Title: Proteins co-purified with Flag-TSC22D1 from rat INS-1E beta cells at high (20 mM) glucose

INS-1E rat insulinoma cells model pancreatic beta cells and release insulin when glucose rises. Cells expressing Flag-tagged TSC22D1 or carrying an empty Flag vector were starved for an hour in Krebs-Ringer buffer and then stimulated with 20 mM glucose for one hour. Flag-containing complexes were then immunoprecipitated. The study describes TSC22D1 as a TSC22-family leucine-zipper protein that restrains insulin secretion and binds FoxO1.

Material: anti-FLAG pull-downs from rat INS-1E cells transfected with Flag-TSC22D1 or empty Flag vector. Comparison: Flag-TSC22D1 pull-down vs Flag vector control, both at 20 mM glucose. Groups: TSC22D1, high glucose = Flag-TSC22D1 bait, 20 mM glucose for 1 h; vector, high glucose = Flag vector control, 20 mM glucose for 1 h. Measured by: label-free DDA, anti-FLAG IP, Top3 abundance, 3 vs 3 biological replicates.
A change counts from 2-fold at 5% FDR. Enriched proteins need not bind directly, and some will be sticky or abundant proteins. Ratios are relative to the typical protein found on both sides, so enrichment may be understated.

Of 486 proteins tested, 15 were enriched.

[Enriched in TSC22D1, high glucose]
Gene	Protein name	Fold change	Same direction in
Tsc22d1	TSC22 domain family protein 1	7200x	3/3
Eloc	Elongin-C	41x	3/3
Elob	Elongin-B	40x	3/3
Tsc22d4	TSC22 domain family protein 4	30x	3/3
Hspa8	Heat shock cognate 71 kDa protein	24x	3/3
Dnajb6	DnaJ homolog subfamily B member 6	20x	3/3
Tuba4a	Tubulin alpha-4A chain	15x	3/3
Dnaja2	DnaJ homolog subfamily A member 2	7.5x	3/3
Rtcb	RNA-splicing ligase RtcB homolog	4.6x	3/3
Tuba1c	Tubulin alpha-1C chain	4x	3/3
Zwint	Outer kinetochore KNL1 complex subunit ZWINT	3.8x	3/3
Gtf2i	General transcription factor II-I	3.2x	3/3
Uba52	Ubiquitin-ribosomal protein eL40 fusion protein	2.8x	3/3
Tubb4b	Tubulin beta-4B chain	2.7x	3/3
Tubb5	Tubulin beta-5 chain	2.4x	3/3

Elongin-C and Elongin-B, the adaptor pair of Cullin-RING ubiquitin ligases, lead the co-purifying proteins together with the related TSC22D4, which can pair with TSC22D1 through its leucine zipper. Chaperones (Hspa8, Dnajb6, Dnaja2) and several tubulin isoforms also co-purify, and chaperone binding is common with an overexpressed bait. Weaker enrichment is seen for the tRNA/RNA ligase Rtcb and the transcription factor Gtf2i.